== TGGT1_314100 (tetratricopeptide repeat-containing protein), Toxoplasma gondii [S7W2F0] ==

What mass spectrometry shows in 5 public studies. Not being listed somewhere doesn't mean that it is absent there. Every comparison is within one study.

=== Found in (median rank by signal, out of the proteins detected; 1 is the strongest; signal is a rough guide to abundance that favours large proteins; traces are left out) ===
tachyzoites | rank 490 of 4400 (3 studies, 140 to 530)
cultured cells | rank 430 of 2600 (1 study)

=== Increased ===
Toxoplasma gondii infection vs uninfected — cultured human cells — quantified only in infected (n=6)